Title: CT45A5 Cancer/testis antigen family 45 member A5 in Homo sapiens

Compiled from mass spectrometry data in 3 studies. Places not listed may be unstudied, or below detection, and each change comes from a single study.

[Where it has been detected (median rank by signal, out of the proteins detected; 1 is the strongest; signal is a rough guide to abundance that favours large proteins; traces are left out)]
- OCI-AML2 cells	rank 1800 of 2700 (1 study)

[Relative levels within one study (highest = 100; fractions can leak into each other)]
- U2OS cells 100, HEK293T cells 5, HCT116 cells 4, RPE1 cells 4

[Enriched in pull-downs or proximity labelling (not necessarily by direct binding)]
- V5-CT45 pull-down vs V5 alone, in anti-V5 pull-downs from human COV318 ovarian cancer cells: 170x (n=3)
- V5-CT45 pull-down vs V5 alone, in anti-V5 pull-downs from human OVCAR5 ovarian cancer cells: 540x (n=3)